## Effect of MuRF1 knockdown on culture-medium metabolites of unstretched mouse HL-1 cardiomyocytes

Unstretched HL-1 mouse atrial cardiomyocytes were transduced with an adenovirus carrying either an shRNA against MuRF1 or a scrambled control. MuRF1 (TRIM63) is a muscle-specific E3 ubiquitin ligase that targets sarcomeric and metabolic enzymes for proteasomal degradation. The spent serum-free medium was profiled by GC-MS.

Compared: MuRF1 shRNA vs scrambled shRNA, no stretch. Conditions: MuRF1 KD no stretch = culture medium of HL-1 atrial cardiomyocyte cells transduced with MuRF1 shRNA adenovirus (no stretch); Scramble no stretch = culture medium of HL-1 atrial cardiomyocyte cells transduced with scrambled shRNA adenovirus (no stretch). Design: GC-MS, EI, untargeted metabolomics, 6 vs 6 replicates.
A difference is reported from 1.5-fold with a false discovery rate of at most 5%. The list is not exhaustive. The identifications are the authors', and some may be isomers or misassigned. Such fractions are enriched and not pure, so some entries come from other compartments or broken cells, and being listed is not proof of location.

Of 88 compounds compared, 7 were higher and 10 lower in “MuRF1 KD no stretch” than in “Scramble no stretch”.

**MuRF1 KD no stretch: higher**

| Molecule | Fold change | Same direction in |
| --- | --- | --- |
| N-Methylglutamic acid | 3.3x | 6/6 |
| Citrulline | 2.1x | 6/6 |
| Fructose | 1.8x | 6/6 |
| Trisaccharide | 1.8x | 6/6 |
| Methionine | 1.6x | 6/6 |
| Nicotinamide | 1.5x | 6/6 |

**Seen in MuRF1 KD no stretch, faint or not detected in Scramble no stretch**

| Molecule | Replicates detected |
| --- | --- |
| Ethanolamine | 5/6 |

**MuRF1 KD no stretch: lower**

| Compound | Fold change | Same direction in |
| --- | --- | --- |
| 4-Hydroxyphenylacetic acid | 6.4x | 5/5 |
| Uracil | 2.1x | 6/6 |
| Aspartic acid | 2x | 6/6 |
| Dihydroxyacetone | 1.8x | 6/6 |
| Glycerol | 1.6x | 6/6 |

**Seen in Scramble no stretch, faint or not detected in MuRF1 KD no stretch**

| Metabolite | Replicates detected |
| --- | --- |
| Methionine sulfoxide | 6/6 |
| 4-Hydroxymandelic acid | 6/6 |
| N-Acetylleucine | 6/6 |
| Citramalic acid | 6/6 |
| Xanthine | 5/6 |

N-methylglutamic acid is 3.3-fold higher and 4-hydroxyphenylacetic acid 6.4-fold lower with knockdown. Methionine is raised while methionine sulfoxide was not detected in the knockdown medium. Only a single shRNA was used, so off-target effects cannot be excluded.